## ARHGAP44 (Rho GTPase-activating protein 44) in Sus scrofa

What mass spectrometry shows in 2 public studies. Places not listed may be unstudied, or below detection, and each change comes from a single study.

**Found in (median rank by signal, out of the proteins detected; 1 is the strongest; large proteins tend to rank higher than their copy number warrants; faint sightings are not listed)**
- caudate nucleus: no. 1900 of 5100 (1 study)
- cerebral cortex: no. 1900 of 4600 (1 study)
- pituitary gland: no. 4400 of 6400 (1 study)